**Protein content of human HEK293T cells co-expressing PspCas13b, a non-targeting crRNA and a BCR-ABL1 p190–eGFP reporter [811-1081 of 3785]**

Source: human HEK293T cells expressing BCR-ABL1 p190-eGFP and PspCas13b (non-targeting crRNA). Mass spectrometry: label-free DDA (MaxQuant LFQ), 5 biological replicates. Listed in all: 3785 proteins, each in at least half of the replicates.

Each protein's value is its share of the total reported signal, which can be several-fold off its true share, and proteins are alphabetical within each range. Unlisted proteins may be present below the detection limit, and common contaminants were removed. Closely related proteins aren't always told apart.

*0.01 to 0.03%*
• AASDHPPT (L-aminoadipate-semialdehyde dehydrogenase-phosphopantetheinyl transferase)
• ACP1 (Low molecular weight phosphotyrosine protein phosphatase)
• ACTL6A (Actin-like protein 6A)
• ACTN1 (Alpha-actinin-1)
• AKR7A2 (Aflatoxin B1 aldehyde reductase member 2)
• ALDH1A2 (Retinal dehydrogenase 2)
• ALDH1B1 (Aldehyde dehydrogenase X, mitochondrial)
• ALDH7A1 (Alpha-aminoadipic semialdehyde dehydrogenase)
• ALDH9A1 (4-trimethylaminobutyraldehyde dehydrogenase)
• APMAP (Adipocyte plasma membrane-associated protein)
• ARCN1 (Coatomer subunit delta)
• ARL6IP5 (PRA1 family protein 3)
• ARL8A (ADP-ribosylation factor-like protein 8A)
• ARPC2 (Actin-related protein 2/3 complex subunit 2)
• ARPC3 (Actin-related protein 2/3 complex subunit 3)
• ARPC5 (Actin-related protein 2/3 complex subunit 5)
• ATAD3A (ATPase family AAA domain-containing protein 3A)
• ATAD3B (ATPase family AAA domain-containing protein 3B)
• ATP2A2 (Sarcoplasmic/endoplasmic reticulum calcium ATPase 2)
• ATP5ME (ATP synthase F(0) complex subunit e, mitochondrial)
• ATP5PB (ATP synthase peripheral stalk subunit b, mitochondrial)
• ATP6V1A (V-type proton ATPase catalytic subunit A)
• ATXN10 (Ataxin-10)
• BZW1 (eIF5-mimic protein 2)
• CAD (Multifunctional protein CAD)
• CBX5 (Chromobox protein homolog 5)
• CCDC124 (Coiled-coil domain-containing protein 124)
• CHCHD2/CHCHD2P9 (Coiled-coil-helix-coiled-coil-helix domain-containing protein 2)
• CHCHD3 (MICOS complex subunit MIC19)
• CHD4 (Chromodomain-helicase-DNA-binding protein 4)
• CHTOP (Chromatin target of PRMT1 protein)
• CIRBP (Cold-inducible RNA-binding protein)
• CKAP4 (Cytoskeleton-associated protein 4)
• CLASP2 (CLIP-associating protein 2)
• CLIC4 (Chloride intracellular channel protein 4)
• CNN3 (Calponin-3)
• CNP (2',3'-cyclic-nucleotide 3'-phosphodiesterase)
• COG7 (Conserved oligomeric Golgi complex subunit 7)
• COPE (Coatomer subunit epsilon)
• COPG1 (Coatomer subunit gamma-1)
• COPS3 (COP9 signalosome complex subunit 3)
• COPS6 (COP9 signalosome complex subunit 6)
• COX5B (Cytochrome c oxidase subunit 5B, mitochondrial)
• COX7A2 (Cytochrome c oxidase subunit 7A2, mitochondrial)
• CRABP2 (Cellular retinoic acid-binding protein 2)
• CSDE1 (Cold shock domain-containing protein E1)
• CSNK2B (Casein kinase II subunit beta)
• CTBP2 (C-terminal-binding protein 2)
• CTSD (Cathepsin D)
• CZIB (CXXC motif containing zinc binding protein)
• DBN1 (Drebrin)
• DCTN2 (Dynactin subunit 2)
• DDX19A (ATP-dependent RNA helicase DDX19A)
• DNAJA2 (DnaJ homolog subfamily A member 2)
• DSP (Desmoplakin)
• DYNC1I2 (Cytoplasmic dynein 1 intermediate chain 2)
• DYNC1LI1 (Cytoplasmic dynein 1 light intermediate chain 1)
• DYNLRB1 (Dynein light chain roadblock-type 1)
• EBNA1BP2 (Probable rRNA-processing protein EBP2)
• ECI1 (Enoyl-CoA delta isomerase 1, mitochondrial)
• EDC4 (Enhancer of mRNA-decapping protein 4)
• EEF1E1 (Eukaryotic translation elongation factor 1 epsilon-1)
• EIF2S1 (Eukaryotic translation initiation factor 2 subunit 1)
• EIF3H (Eukaryotic translation initiation factor 3 subunit H)
• EIF4B (Eukaryotic translation initiation factor 4B)
• EIF4E (Eukaryotic translation initiation factor 4E)
• EIF4G2 (Eukaryotic translation initiation factor 4 gamma 2)
• EIF5B (Eukaryotic translation initiation factor 5B)
• ELAC2 (Zinc phosphodiesterase ELAC protein 2)
• ELOB (Elongin-B)
• EMG1 (Ribosomal RNA small subunit methyltransferase NEP1)
• ENY2 (Transcription and mRNA export factor ENY2)
• EPHX1 (Epoxide hydrolase 1)
• ERP44 (Endoplasmic reticulum resident protein 44)
• FAM120A (Constitutive coactivator of PPAR-gamma-like protein 1)
• FAM162A (Protein FAM162A)
• FANCD2 (Fanconi anemia group D2 protein)
• FARSB (Phenylalanine--tRNA ligase beta subunit)
• FLNA (Filamin-A)
• FSCN1 (Fascin)
• FTSJ3 (pre-rRNA 2'-O-ribose RNA methyltransferase FTSJ3)
• FUBP3 (Far upstream element-binding protein 3)
• GAR1 (H/ACA ribonucleoprotein complex subunit 1)
• GCSH (Glycine cleavage system H protein, mitochondrial)
• GDI1 (Rab GDP dissociation inhibitor alpha)
• GLOD4 (Glyoxalase domain-containing protein 4)
• GNAI2 (Guanine nucleotide-binding protein G(i) subunit alpha-2)
• GNL3 (Guanine nucleotide-binding protein-like 3)
• GOLGB1 (Golgin subfamily B member 1)
• GPS1 (COP9 signalosome complex subunit 1)
• GRSF1 (G-rich sequence factor 1)
• GSR (Glutathione reductase, mitochondrial)
• GSTM3 (Glutathione S-transferase Mu 3)
• H1-0 (Histone H1.0)
• HADHB (Trifunctional enzyme subunit beta, mitochondrial)
• HAT1 (Histone acetyltransferase type B catalytic subunit)
• HDLBP (Vigilin)
• HECTD1 (E3 ubiquitin-protein ligase HECTD1)
• HLA-A (HLA class I histocompatibility antigen, A alpha chain)
• HSD17B12 (Very-long-chain 3-oxoacyl-CoA reductase)
• HSPA4L (Heat shock 70 kDa protein 4L)
• IDH2 (Isocitrate dehydrogenase [NADP], mitochondrial)
• IFT25 (Intraflagellar transport protein 25 homolog)
• ILK (Scaffold protein ILK)
• IMPA1 (Inositol monophosphatase 1)
• IQGAP1 (Ras GTPase-activating-like protein IQGAP1)
• IQGAP3 (Ras GTPase-activating-like protein IQGAP3)
• KIFC1 (Kinesin-like protein KIFC1)
• LAP3 (Cytosol aminopeptidase)
• LARP1 (La-related protein 1)
• LBR (Delta(14)-sterol reductase LBR)
• LMAN1 (Protein ERGIC-53)
• LMNB2 (Lamin-B2)
• LSG1 (Large subunit GTPase 1 homolog)
• LSM4 (U6 snRNA-associated Sm-like protein LSm4)
• LUC7L3 (Luc7-like protein 3)
• LYAR (Cell growth-regulating nucleolar protein)
• MAD2L1 (Mitotic spindle assembly checkpoint protein MAD2A)
• MAPK1 (Mitogen-activated protein kinase 1)
• MARCKS (Myristoylated alanine-rich C-kinase substrate)
• MCM5 (DNA replication licensing factor MCM5)
• MESD (LRP chaperone MESD)
• MPST (3-mercaptopyruvate sulfurtransferase)
• MRTO4 (mRNA turnover protein 4 homolog)
• MTAP (S-methyl-5'-thioadenosine phosphorylase)
• MTCH2 (Mitochondrial carrier homolog 2)
• MTREX (Exosome RNA helicase MTR4)
• MYDGF (Myeloid-derived growth factor)
• MYH14 (Myosin-14)
• NAA15 (N-alpha-acetyltransferase 15, NatA auxiliary subunit)
• NAA50 (N-alpha-acetyltransferase 50)
• NCKAP1 (Nck-associated protein 1)
• NDUFA10 (NADH dehydrogenase [ubiquinone] 1 alpha subcomplex subunit 10, mitochondrial)
• NDUFA5 (NADH dehydrogenase [ubiquinone] 1 alpha subcomplex subunit 5)
• NDUFB10 (NADH dehydrogenase [ubiquinone] 1 beta subcomplex subunit 10)
• NDUFS1 (NADH-ubiquinone oxidoreductase 75 kDa subunit, mitochondrial)
• NDUFS3 (NADH dehydrogenase [ubiquinone] iron-sulfur protein 3, mitochondrial)
• NDUFV1 (NADH dehydrogenase [ubiquinone] flavoprotein 1, mitochondrial)
• NHP2 (H/ACA ribonucleoprotein complex subunit 2)
• NIPSNAP1 (Protein NipSnap homolog 1)
• NMT1 (Glycylpeptide N-tetradecanoyltransferase 1)
• NOP2 (28S rRNA (cytosine(4447)-C(5))-methyltransferase)
• NUCKS1 (Nuclear ubiquitous casein and cyclin-dependent kinase substrate 1)
• NUDT1 (Oxidized purine nucleoside triphosphate hydrolase)
• NUDT21 (Cleavage and polyadenylation specificity factor subunit 5)
• PABPC4 (Polyadenylate-binding protein)
• PARN (Poly(A)-specific ribonuclease PARN)
• PDAP1 (28 kDa heat- and acid-stable phosphoprotein)
• PDCD6 (Programmed cell death protein 6)
• PEX19 (Peroxisomal biogenesis factor 19)
• PFAS (Phosphoribosylformylglycinamidine synthase)
• PFDN6 (Prefoldin subunit 6)
• PFN2 (Profilin)
• PGM1 (Phosphoglucomutase-1)
• PHF6 (PHD finger protein 6)
• PIK3R4 (Phosphoinositide 3-kinase regulatory subunit 4)
• PIN1 (Peptidyl-prolyl cis-trans isomerase NIMA-interacting 1)
• PMPCA (Mitochondrial-processing peptidase subunit alpha)
• PPM1G (Protein phosphatase 1G)
• PPP1CB (Serine/threonine-protein phosphatase PP1-beta catalytic subunit)
• PPP2R2A (Serine/threonine-protein phosphatase 2A 55 kDa regulatory subunit B alpha isoform)
• PPP5C (Serine/threonine-protein phosphatase 5)
• PRKAR2A (cAMP-dependent protein kinase type II-alpha regulatory subunit)
• PRRC2A (Protein PRRC2A)
• PSIP1 (PC4 and SFRS1-interacting protein)
• PSMC2 (26S proteasome regulatory subunit 7)
• PSMD12 (26S proteasome non-ATPase regulatory subunit 12)
• PSMD14 (26S proteasome non-ATPase regulatory subunit 14)
• PSMD3 (26S proteasome non-ATPase regulatory subunit 3)
• PSMD4 (26S proteasome non-ATPase regulatory subunit 4)
• PSMG1 (Proteasome assembly chaperone 1)
• PTCD3 (Small ribosomal subunit protein mS39)
• PTPN13 (Tyrosine-protein phosphatase non-receptor type 13)
• PURA (Transcriptional activator protein Pur-alpha)
• PWP1 (Periodic tryptophan protein 1 homolog)
• QARS1 (Glutamine--tRNA ligase)
• RAB14 (Ras-related protein Rab-14)
• RAC1/RAC3/RAC2 (Ras-related C3 botulinum toxin substrate 1)
• RAE1 (mRNA export factor RAE1)
• RALY (RNA-binding protein Raly)
• RBM12 (RNA-binding protein 12)
• RCN1 (Reticulocalbin-1)
• RECQL (ATP-dependent DNA helicase Q1)
• RMC1 (Regulator of MON1-CCZ1 complex)
• RNPEP (Aminopeptidase B)
• RO60 (RNA-binding protein RO60)
• RPRD1A (Regulation of nuclear pre-mRNA domain-containing protein 1A)
• RPRD2 (Regulation of nuclear pre-mRNA domain-containing protein 2)
• RRP1B (Ribosomal RNA processing protein 1 homolog B)
• RTN4 (Reticulon-4)
• SAR1A (Small COPII coat GTPase SAR1A)
• SARNP (SAP domain-containing ribonucleoprotein)
• SBDS (Ribosome maturation protein SBDS)
• SCD (Stearoyl-CoA desaturase)
• SCP2 (Sterol carrier protein 2)
• SCRN1 (Secernin-1)
• SDHB (Succinate dehydrogenase [ubiquinone] iron-sulfur subunit, mitochondrial)
• SDHC (Succinate dehydrogenase cytochrome b560 subunit, mitochondrial)
• SEC61B (Protein transport protein Sec61 subunit beta)
• SEPTIN7 (Septin-7)
• SF3A1 (Splicing factor 3A subunit 1)
• SF3B4 (Splicing factor 3B subunit 4)
• SGTA (Small glutamine-rich tetratricopeptide repeat-containing protein alpha)
• SLC25A1 (Tricarboxylate transport protein, mitochondrial)
• SLC25A11 (Mitochondrial 2-oxoglutarate/malate carrier protein)
• SLC38A2 (Sodium-coupled neutral amino acid symporter 2)
• SLIRP (SRA stem-loop-interacting RNA-binding protein, mitochondrial)
• SMARCA4 (SWI/SNF-related matrix-associated actin-dependent regulator of chromatin subfamily A member 4)
• SMARCC1 (SWI/SNF complex subunit SMARCC1)
• SMC2 (Structural maintenance of chromosomes protein 2)
• SMCHD1 (Structural maintenance of chromosomes flexible hinge domain-containing protein 1)
• SNRNP40 (U5 small nuclear ribonucleoprotein 40 kDa protein)
• SNRPB2 (U2 small nuclear ribonucleoprotein B'')
• SOD2 (Superoxide dismutase [Mn], mitochondrial)
• SPTAN1 (Spectrin alpha chain, non-erythrocytic 1)
• SRI (Sorcin)
• SRP72 (Signal recognition particle subunit SRP72)
• SRPRB (Signal recognition particle receptor subunit beta)
• SRRM2 (Serine/arginine repetitive matrix protein 2)
• SRSF10 (Serine/arginine-rich splicing factor 10)
• SUCLG1 (Succinate--CoA ligase [ADP/GDP-forming] subunit alpha, mitochondrial)
• SYAP1 (Synapse-associated protein 1)
• TARDBP (TAR DNA-binding protein 43)
• TBRG4 (FAST kinase domain-containing protein 4)
• TECR (Very-long-chain enoyl-CoA reductase)
• TFG (Protein TFG)
• TFRC (Transferrin receptor protein 1)
• TIAL1 (Nucleolysin TIAR)
• TIMM13 (Mitochondrial import inner membrane translocase subunit Tim13)
• TIMM44 (Mitochondrial import inner membrane translocase subunit TIM44)
• TIMM50 (Mitochondrial import inner membrane translocase subunit TIM50)
• TIPRL (TIP41-like protein)
• TLN1 (Talin-1)
• TMED2 (Transmembrane emp24 domain-containing protein 2)
• TMEM33 (Transmembrane protein 33)
• TMX1 (Thioredoxin-related transmembrane protein 1)
• TOMM20 (Mitochondrial import receptor subunit TOM20 homolog)
• TOP1 (DNA topoisomerase 1)
• TSFM (Elongation factor Ts, mitochondrial)
• TSNAX (Translin-associated protein X)
• TTLL12 (Tubulin--tyrosine ligase-like protein 12)
• TXN2 (Thioredoxin, mitochondrial)
• TXNDC12 (Thioredoxin domain-containing protein 12)
• TXNL1 (Thioredoxin-like protein 1)
• UBA2 (SUMO-activating enzyme subunit 2)
• UBAP2L (Ubiquitin-associated protein 2-like)
• UBE2E3/UBE2E2 (Ubiquitin-conjugating enzyme E2 E3)
• UBE2K (Ubiquitin-conjugating enzyme E2 K)
• UBE2O ((E3-independent) E2 ubiquitin-conjugating enzyme)
• UCHL5 (Ubiquitin carboxyl-terminal hydrolase isozyme L5)
• UCK2 (Uridine-cytidine kinase 2)
• UMPS (Uridine 5'-monophosphate synthase)
• UPF1 (Regulator of nonsense transcripts 1)
• UQCRB (Cytochrome b-c1 complex subunit 7)
• UQCRFS1/UQCRFS1P1 (Cytochrome b-c1 complex subunit Rieske, mitochondrial)
• UROD (Uroporphyrinogen decarboxylase)
• VAMP3 (Vesicle-associated membrane protein 3)
• VAPA (Vesicle-associated membrane protein-associated protein A)
• VARS1 (Valine--tRNA ligase)
• VAT1 (Synaptic vesicle membrane protein VAT-1 homolog)
• VRK1 (Serine/threonine-protein kinase VRK1)
• WBP11 (WW domain-binding protein 11)
• WDR12 (Ribosome biogenesis protein WDR12)
• WDR3 (WD repeat-containing protein 3)
• WDR36 (WD repeat-containing protein 36)
• WDR43 (WD repeat-containing protein 43)
• WDR75 (WD repeat-containing protein 75)
• YKT6 (Synaptobrevin homolog YKT6)
• YRDC (Threonylcarbamoyl-AMP synthase)
• ZNF207 (BUB3-interacting and GLEBS motif-containing protein ZNF207)
• ZRANB2 (Zinc finger Ran-binding domain-containing protein 2)